Protein content of untreated human C-33 A cervical carcinoma cells (rows 1–170 of 1363)

C-33 A is an HPV-negative human cervical carcinoma line with mutant p53 and loss of RB function. The cells were cultured with dimethyl sulfoxide solvent alone for 24 hours, as controls for treatment with the investigational heteroarotinoid SHetA2. Whole-cell protein extracts were analysed by label-free mass spectrometry.

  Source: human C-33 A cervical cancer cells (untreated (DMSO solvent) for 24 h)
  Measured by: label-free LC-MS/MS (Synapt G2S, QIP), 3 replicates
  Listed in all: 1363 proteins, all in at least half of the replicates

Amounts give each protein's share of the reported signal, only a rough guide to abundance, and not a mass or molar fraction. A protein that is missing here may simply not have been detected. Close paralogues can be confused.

| Rank | Gene | Accession | Protein name | Share (ppm) |
| --- | --- | --- | --- | --- |
| 1 | HSP90AB1 | P08238 | Heat shock protein HSP 90-beta | 15000 |
| 2 | HSP90AA1 | P07900 | Heat shock protein HSP 90-alpha | 15000 |
| 3 | ACTB | P60709 | Actin, cytoplasmic 1 | 14000 |
| 4 | ACTG1 | P63261 | Actin, cytoplasmic 2 | 14000 |
| 5 | HSPA8 | P11142 | Heat shock cognate 71 kDa protein | 13000 |
| 6 | VIM | P08670 | Vimentin | 9800 |
| 7 | EEF1A1 | P68104 | Elongation factor 1-alpha 1 | 9000 |
| 8 | TUBA1B | P68363 | Tubulin alpha-1B chain | 8900 |
| 9 | ACTA2 | P62736 | Actin, aortic smooth muscle | 8800 |
| 10 | EEF1A1P5 | Q5VTE0 | Putative elongation factor 1-alpha-like 3 | 8700 |
| 11 | TUBA1A | Q71U36 | Tubulin alpha-1A chain | 8600 |
| 12 | TUBA1C | Q9BQE3 | Tubulin alpha-1C chain | 8100 |
| 13 | GAPDH | P04406 | Glyceraldehyde-3-phosphate dehydrogenase | 7200 |
| 14 | TUBB | P07437 | Tubulin beta chain | 7100 |
| 15 | EEF2 | P13639 | Elongation factor 2 | 6900 |
| 16 | TUBA3C | P0DPH7 | Tubulin alpha-3C chain | 6700 |
| 17 | TUBA3D | P0DPH8 | Tubulin alpha-3D chain | 6700 |
| 18 | TUBA4A | P68366 | Tubulin alpha-4A chain | 6500 |
| 19 | ENO1 | P06733 | Alpha-enolase | 6400 |
| 20 | TUBA3E | Q6PEY2 | Tubulin alpha-3E chain | 6200 |
| 21 | TUBB4B | P68371 | Tubulin beta-4B chain | 5900 |
| 22 | LDHA | P00338 | L-lactate dehydrogenase A chain | 5700 |
| 23 | EEF1A2 | Q05639 | Elongation factor 1-alpha 2 | 5600 |
| 24 | TUBB2A | Q13885 | Tubulin beta-2A chain | 5500 |
| 25 | TUBB2B | Q9BVA1 | Tubulin beta-2B chain | 5500 |
| 26 | TUBB3 | Q13509 | Tubulin beta-3 chain | 5400 |
| 27 | HSP90AB3P | Q58FF7 | Putative heat shock protein HSP 90-beta-3 | 5400 |
| 28 | LDHB | P07195 | L-lactate dehydrogenase B chain | 5000 |
| 29 | EIF4A1 | P60842 | Eukaryotic initiation factor 4A-I | 5000 |
| 30 | TUBB4A | P04350 | Tubulin beta-4A chain | 4700 |
| 31 | HSPA2 | P54652 | Heat shock-related 70 kDa protein 2 | 4500 |
| 32 | HSP90AB2P | Q58FF8 | Putative heat shock protein HSP 90-beta 2 | 4500 |
| 33 | PRDX1 | Q06830 | Peroxiredoxin-1 | 4500 |
| 34 | POTEE | Q6S8J3 | POTE ankyrin domain family member E | 4500 |
| 35 | TUBA8 | Q9NY65 | Tubulin alpha-8 chain | 4500 |
| 36 | POTEF | A5A3E0 | POTE ankyrin domain family member F | 4300 |
| 37 | ACTBL2 | Q562R1 | Beta-actin-like protein 2 | 4200 |
| 38 | CCT8 | P50990 | T-complex protein 1 subunit theta | 4100 |
| 39 | PKM | P14618 | Pyruvate kinase PKM | 3900 |
| 40 | H2BC15 | Q99877 | Histone H2B type 1-N | 3700 |
| 41 | H2BC18 | Q5QNW6 | Histone H2B type 2-F | 3700 |
| 42 | H2BC4 | P62807 | Histone H2B type 1-C/E/F/G/I | 3700 |
| 43 | H2BC12 | O60814 | Histone H2B type 1-K | 3700 |
| 44 | H2BC13 | Q99880 | Histone H2B type 1-L | 3700 |
| 45 | H2BC12L | P57053 | Histone H2B type F-S | 3700 |
| 46 | H2BC14 | Q99879 | Histone H2B type 1-M | 3700 |
| 47 | TPI1 | P60174 | Triosephosphate isomerase | 3700 |
| 48 | CCT3 | P49368 | T-complex protein 1 subunit gamma | 3500 |
| 49 | HNRNPA2B1 | P22626 | Heterogeneous nuclear ribonucleoproteins A2/B1 | 3500 |
| 50 | HSPA1A | P0DMV8 | Heat shock 70 kDa protein 1A | 3500 |
| 51 | HSPA1B | P0DMV9 | Heat shock 70 kDa protein 1B | 3500 |
| 52 | POTEI | P0CG38 | POTE ankyrin domain family member I | 3400 |
| 53 | PPIA | P62937 | Peptidyl-prolyl cis-trans isomerase A | 3400 |
| 54 | H2BC17 | P23527 | Histone H2B type 1-O | 3300 |
| 55 | H2BC3 | P33778 | Histone H2B type 1-B | 3300 |
| 56 | H2BC21 | Q16778 | Histone H2B type 2-E | 3300 |
| 57 | H2BC11 | P06899 | Histone H2B type 1-J | 3300 |
| 58 | H2BC26 | Q8N257 | Histone H2B type 3-B | 3300 |
| 59 | HSP90AA2P | Q14568 | Heat shock protein HSP 90-alpha A2 | 3300 |
| 60 | HSPD1 | P10809 | 60 kDa heat shock protein, mitochondrial | 3200 |
| 61 | DDX5 | P17844 | Probable ATP-dependent RNA helicase DDX5 | 3200 |
| 62 | HNRNPA1 | P09651 | Heterogeneous nuclear ribonucleoprotein A1 | 3200 |
| 63 | NCL | P19338 | Nucleolin | 3200 |
| 64 | HNRNPU | Q00839 | Heterogeneous nuclear ribonucleoprotein U | 3100 |
| 65 | PFN1 | P07737 | Profilin-1 | 3100 |
| 66 | CLTC | Q00610 | Clathrin heavy chain 1 | 3100 |
| 67 | POTEJ | P0CG39 | POTE ankyrin domain family member J | 3000 |
| 68 | RACK1 | P63244 | Small ribosomal subunit protein RACK1 | 3000 |
| 69 | HSPA4 | P34932 | Heat shock 70 kDa protein 4 | 2900 |
| 70 | EIF4A2 | Q14240 | Eukaryotic initiation factor 4A-II | 2900 |
| 71 | HNRNPM | P52272 | Heterogeneous nuclear ribonucleoprotein M | 2800 |
| 72 | EEF1G | P26641 | Elongation factor 1-gamma | 2800 |
| 73 | ALDOA | P04075 | Fructose-bisphosphate aldolase A | 2800 |
| 74 | TUBB6 | Q9BUF5 | Tubulin beta-6 chain | 2700 |
| 75 | PABPC1 | P11940 | Polyadenylate-binding protein 1 | 2700 |
| 76 | HSPA5 | P11021 | Endoplasmic reticulum chaperone BiP | 2700 |
| 77 | YWHAZ | P63104 | 14-3-3 protein zeta/delta | 2700 |
| 78 | CCT2 | P78371 | T-complex protein 1 subunit beta | 2600 |
| 79 | PGK1 | P00558 | Phosphoglycerate kinase 1 | 2600 |
| 80 | RPL4 | P36578 | Large ribosomal subunit protein uL4 | 2600 |
| 81 | HSP90B1 | P14625 | Endoplasmin | 2600 |
| 82 | HNRNPH1 | P31943 | Heterogeneous nuclear ribonucleoprotein H | 2500 |
| 83 | RPS3 | P23396 | Small ribosomal subunit protein uS3 | 2500 |
| 84 | CFL1 | P23528 | Cofilin-1 | 2500 |
| 85 | UBA1 | P22314 | Ubiquitin-like modifier-activating enzyme 1 | 2500 |
| 86 | POTEKP | Q9BYX7 | Putative beta-actin-like protein 3 | 2400 |
| 87 | RPL7A | P62424 | Large ribosomal subunit protein eL8 | 2400 |
| 88 | HNRNPA1L2 | Q32P51 | Heterogeneous nuclear ribonucleoprotein A1-like 2 | 2400 |
| 89 | CCT7 | Q99832 | T-complex protein 1 subunit eta | 2400 |
| 90 | YWHAE | P62258 | 14-3-3 protein epsilon | 2400 |
| 91 | HNRNPK | P61978 | Heterogeneous nuclear ribonucleoprotein K | 2400 |
| 92 | TCP1 | P17987 | T-complex protein 1 subunit alpha | 2400 |
| 93 | TUBB8 | Q3ZCM7 | Tubulin beta-8 chain | 2300 |
| 94 | VCP | P55072 | Transitional endoplasmic reticulum ATPase | 2300 |
| 95 | NME1 | P15531 | Nucleoside diphosphate kinase A | 2300 |
| 96 | RPS3A | P61247 | Small ribosomal subunit protein eS1 | 2300 |
| 97 | STIP1 | P31948 | Stress-induced-phosphoprotein 1 | 2300 |
| 98 | DHX9 | Q08211 | ATP-dependent RNA helicase A | 2200 |
| 99 | RPS8 | P62241 | Small ribosomal subunit protein eS8 | 2200 |
| 100 | HSPA1L | P34931 | Heat shock 70 kDa protein 1-like | 2200 |
| 101 | NME2 | P22392 | Nucleoside diphosphate kinase B | 2200 |
| 102 | NPM1 | P06748 | Nucleophosmin | 2100 |
| 103 | TUBB8B | A6NNZ2 | Tubulin beta 8B | 2100 |
| 104 | DDX17 | Q92841 | Probable ATP-dependent RNA helicase DDX17 | 2100 |
| 105 | RAN | P62826 | GTP-binding nuclear protein Ran | 2000 |
| 106 | VCL | P18206 | Vinculin | 2000 |
| 107 | PCBP1 | Q15365 | Poly(rC)-binding protein 1 | 2000 |
| 108 | YWHAQ | P27348 | 14-3-3 protein theta | 2000 |
| 109 | YWHAB | P31946 | 14-3-3 protein beta/alpha | 1900 |
| 110 | ANXA2 | P07355 | Annexin A2 | 1900 |
| 111 | CCT5 | P48643 | T-complex protein 1 subunit epsilon | 1900 |
| 112 | H2BC1 | Q96A08 | Histone H2B type 1-A | 1900 |
| 113 | RPS4X | P62701 | Small ribosomal subunit protein eS4, X isoform | 1800 |
| 114 | XRCC6 | P12956 | X-ray repair cross-complementing protein 6 | 1800 |
| 115 | MAGEA4 | P43358 | Melanoma-associated antigen 4 | 1800 |
| 116 | CCT4 | P50991 | T-complex protein 1 subunit delta | 1800 |
| 117 | HSP90AA5P | Q58FG0 | Putative heat shock protein HSP 90-alpha A5 | 1800 |
| 118 | PA2G4 | Q9UQ80 | Proliferation-associated protein 2G4 | 1800 |
| 119 | RPSA | P08865 | Small ribosomal subunit protein uS2 | 1800 |
| 120 | CCT6A | P40227 | T-complex protein 1 subunit zeta | 1800 |
| 121 | RPS2 | P15880 | Small ribosomal subunit protein uS5 | 1700 |
| 122 | RPLP0 | P05388 | Large ribosomal subunit protein uL10 | 1700 |
| 123 | HSPH1 | Q92598 | Heat shock protein 105 kDa | 1700 |
| 124 | GPI | P06744 | Glucose-6-phosphate isomerase | 1700 |
| 125 | ACTN1 | P12814 | Alpha-actinin-1 | 1700 |
| 126 | XRCC5 | P13010 | X-ray repair cross-complementing protein 5 | 1700 |
| 127 | RPS27A | P62979 | Ubiquitin-ribosomal protein eS31 fusion protein | 1600 |
| 128 | KPNB1 | Q14974 | Importin subunit beta-1 | 1600 |
| 129 | GDI2 | P50395 | Rab GDP dissociation inhibitor beta | 1600 |
| 130 | HNRNPF | P52597 | Heterogeneous nuclear ribonucleoprotein F | 1600 |
| 131 | SYNCRIP | O60506 | Heterogeneous nuclear ribonucleoprotein Q | 1600 |
| 132 | PCBP2 | Q15366 | Poly(rC)-binding protein 2 | 1600 |
| 133 | RPS9 | P46781 | Small ribosomal subunit protein uS4 | 1600 |
| 134 | HSPA6 | P17066 | Heat shock 70 kDa protein 6 | 1600 |
| 135 | RPS18 | P62269 | Small ribosomal subunit protein uS13 | 1600 |
| 136 | DDX3X | O00571 | ATP-dependent RNA helicase DDX3X | 1600 |
| 137 | RPL7 | P18124 | Large ribosomal subunit protein uL30 | 1600 |
| 138 | GSTP1 | P09211 | Glutathione S-transferase P | 1500 |
| 139 | HMGB1 | P09429 | High mobility group protein B1 | 1500 |
| 140 | NME2P1 | O60361 | Putative nucleoside diphosphate kinase | 1500 |
| 141 | YWHAH | Q04917 | 14-3-3 protein eta | 1500 |
| 142 | AHCY | P23526 | Adenosylhomocysteinase | 1500 |
| 143 | RPL13 | P26373 | Large ribosomal subunit protein eL13 | 1500 |
| 144 | ACTN4 | O43707 | Alpha-actinin-4 | 1500 |
| 145 | ENO3 | P13929 | Beta-enolase | 1500 |
| 146 | ATP5F1B | P06576 | ATP synthase F(1) complex subunit beta, mitochondrial | 1500 |
| 147 | HNRNPC | P07910 | Heterogeneous nuclear ribonucleoproteins C1/C2 | 1500 |
| 148 | EIF4A3 | P38919 | Eukaryotic initiation factor 4A-III | 1500 |
| 149 | PTBP1 | P26599 | Polypyrimidine tract-binding protein 1 | 1500 |
| 150 | YWHAG | P61981 | 14-3-3 protein gamma | 1500 |
| 151 | ANXA2P2 | A6NMY6 | Putative annexin A2-like protein | 1500 |
| 152 | RPL10A | P62906 | Large ribosomal subunit protein uL1 | 1400 |
| 153 | TUBB1 | Q9H4B7 | Tubulin beta-1 chain | 1400 |
| 154 | PAICS | P22234 | Bifunctional phosphoribosylaminoimidazole carboxylase/phosphoribosylaminoimidazole succinocarboxamide synthetase | 1400 |
| 155 | RPL23 | P62829 | Large ribosomal subunit protein uL14 | 1400 |
| 156 | EIF3A | Q14152 | Eukaryotic translation initiation factor 3 subunit A | 1400 |
| 157 | PABPC3 | Q9H361 | Polyadenylate-binding protein 3 | 1400 |
| 158 | ATIC | P31939 | Bifunctional purine biosynthesis protein ATIC | 1400 |
| 159 | H2AC20 | Q16777 | Histone H2A type 2-C | 1400 |
| 160 | H2AC12 | Q96KK5 | Histone H2A type 1-H | 1400 |
| 161 | MYH9 | P35579 | Myosin-9 | 1400 |
| 162 | RPS12 | P25398 | Small ribosomal subunit protein eS12 | 1400 |
| 163 | UBA52 | P62987 | Ubiquitin-ribosomal protein eL40 fusion protein | 1400 |
| 164 | UBC | P0CG48 | Polyubiquitin-C | 1400 |
| 165 | HNRNPH2 | P55795 | Heterogeneous nuclear ribonucleoprotein H2 | 1400 |
| 166 | HSPE1 | P61604 | 10 kDa heat shock protein, mitochondrial | 1300 |
| 167 | RPL18 | Q07020 | Large ribosomal subunit protein eL18 | 1300 |
| 168 | TUBAL3 | A6NHL2 | Tubulin alpha chain-like 3 | 1300 |
| 169 | PGAM1 | P18669 | Phosphoglycerate mutase 1 | 1300 |
| 170 | RUVBL1 | Q9Y265 | RuvB-like 1 | 1300 |

HSP90, HSC70, actins, tubulins and translation elongation factors dominate the top of the list. Vimentin ranks among the most abundant proteins and no keratin appears near the top, unlike typical squamous epithelial cells. The cancer-testis antigen MAGEA1 is detected. Many histone H2B, actin and tubulin variants are listed with identical values because they share peptides.